Transcriptional regulatory protein CusR (cusR) in Escherichia coli

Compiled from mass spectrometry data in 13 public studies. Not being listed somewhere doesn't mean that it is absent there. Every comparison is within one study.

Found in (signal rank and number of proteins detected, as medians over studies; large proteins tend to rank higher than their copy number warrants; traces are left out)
cultured cells | #1300 of 2200 (12 studies, middle half 980 to 1400)
cultured cells (Escherichia coli with Escherichia virus T7) | #1900 of 2700 (1 study)

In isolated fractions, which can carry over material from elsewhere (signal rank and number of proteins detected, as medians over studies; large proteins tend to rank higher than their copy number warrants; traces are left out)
cultured cells, protein aggregates | #330 of 2400 (1 study)

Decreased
Escherichia coli K-12 cells; editing-deficient IleRS vs wild-type IleRS, both with clpB deletion and valine added: quantified only in wt Val (n=4)
Escherichia coli K-12 cells; valine added vs no addition, editing-deficient IleRS with clpB deletion: quantified only in ed dclpB blank (n=4)
Escherichia coli K-12 cells; norvaline added vs no addition, editing-deficient IleRS: 1.7× (n=4)
uropathogenic Escherichia coli CFT073 cells grown in MOPS glucose minimal medium; aerobic vs anaerobic growth, wild type: 5.6× (n=3)
Escherichia coli K-12 MG1655 cells grown in MOPS glucose minimal medium; aerobic vs anaerobic growth, wild type: 3.4× (n=3)
Escherichia coli K-12 MG1655 cultures; 5x rnpA49 amplification vs rnpA49 parent, both at 40 C: 1.8× (n=2)
Escherichia coli BW25113 cells grown in M9 minimal medium; argR deletion vs wild type, both in glucose plus L-arginine: 2.5× (n=3)
Escherichia coli BW25113 cells grown in M9 minimal medium; glucose plus casamino acids vs glucose only, wild type: 5.5× (n=3)
Escherichia coli BW25113 cells grown in M9 minimal medium; glucose plus casamino acids vs glucose only, argR deletion: 2.7× (n=3)
Escherichia coli cells grown in M9 minimal medium; glucose plus casamino acids vs glucose only, strain LY177: 7.2× (n=3)